== Histone chaperone asf1 (asf1) in Drosophila melanogaster ==

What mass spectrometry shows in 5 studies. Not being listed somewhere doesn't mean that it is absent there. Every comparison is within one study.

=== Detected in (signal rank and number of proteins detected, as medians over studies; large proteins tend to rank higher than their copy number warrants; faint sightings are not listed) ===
• preblastoderm embryo extract [#470 of 2500 (1 study)]
• S2R+ cells [#2000 of 4200 (1 study)]
• prepupa [#4200 of 6900 (1 study)]

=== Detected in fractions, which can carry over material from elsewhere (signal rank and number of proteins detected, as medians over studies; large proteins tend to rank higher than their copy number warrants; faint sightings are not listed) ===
• embryo, nucleus [#380 of 3600 (1 study)]
• L2-4 cells, cytoplasm [#820 of 3300 (1 study)]
• L2-4 cells, chromatin [#900 of 3400 (1 study)]